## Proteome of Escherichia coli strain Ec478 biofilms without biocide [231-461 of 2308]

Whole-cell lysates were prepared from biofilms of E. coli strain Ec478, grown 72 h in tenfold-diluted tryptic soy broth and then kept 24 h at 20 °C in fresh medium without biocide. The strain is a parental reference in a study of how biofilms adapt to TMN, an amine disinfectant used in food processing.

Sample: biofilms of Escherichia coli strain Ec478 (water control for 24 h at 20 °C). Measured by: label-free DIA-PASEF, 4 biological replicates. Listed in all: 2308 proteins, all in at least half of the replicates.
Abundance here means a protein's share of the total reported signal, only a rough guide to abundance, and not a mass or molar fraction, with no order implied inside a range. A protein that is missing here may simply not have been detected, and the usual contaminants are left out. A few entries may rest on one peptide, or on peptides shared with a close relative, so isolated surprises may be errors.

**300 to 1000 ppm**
accD
aceB
acrA
acs
acuI
agp
ahr
alaS
aldB
amyA
apt
aroK
asnB
aspS
astD
atpF
atpH
bamA
bamB
bamC
bcp
bfr
blc
btuE
cbpA
clpA
clpB
clpX
crp
csgD
cydB
cysQ
cysS
dacA
dapD
darP
degP
degQ
deoA
der
dmsA
dolP
dppA
dps
dsbA
ecnB
eda
elbB
erpA
ettA
fabA
fbaB
fbp
folA
folD
frdA
fruB
ftsZ
fur
galF
gcd
gcvT
glaH
glcB
gldA
glgA
glmS
glnA
glnQ
glpK
gltX
glyS
gmhB
gpmI
greA
groES
grpE
grxB
gstB
guaA
guaC
gyrA
gyrB
hemL
hemX
hflK
hinT
hisS
hldE
hslV
htpG
ileS
infC
iscS
iscU
katE
ldhA
lepB
leuS
lpdA
lptA
malE
manA
manB
manZ
maoP
menB
metG
metH
mlaC
moaB
mog
mreB
mscL
msrA
mtlA
mtnN
narY
narZ
nrdA
nrdB
nuoC
nuoG
nuoI
ompR
osmE
pal
patD
pdxI
pepB
pepN
pepQ
pgi
pgm
pheS
pheT
pmbA
potD
ppc
ppiA
ppiB
ppiD
ppsA
prc
prlC
prmB
proS
pstS
ptsG
purB
purE
purF
purK
purL
purM
purT
pyrB
pyrD
pyrE
pyrI
qorA
rbfA
rcsB
rdgB
rdgC
rhlB
rmf
rne
rpiA
rplT
rplW
rpmE
rpoD
rsfS
sdhB
secB
secG
seqA
serA
serC
serS
sodB
sodC
speA
spy
srmB
sucA
suhB
surA
tolB
topA
trpS
tyrB
uspE
uspG
valS
yahK
yajO
ybaA
ybeD
ybgS
yccJ
ycdY
yceD
ycfP
ychF
yciI
yciN
ydcS
ydgH
ydgJ
ydhF
yeaD
yecD
yehZ
yfcZ
yggE
yhbO
yibF
yicC
yihI
yjbR
yjdI
yjdM
yniA
ynjE
yoaC
yrdA
ytfQ
zapG
zwf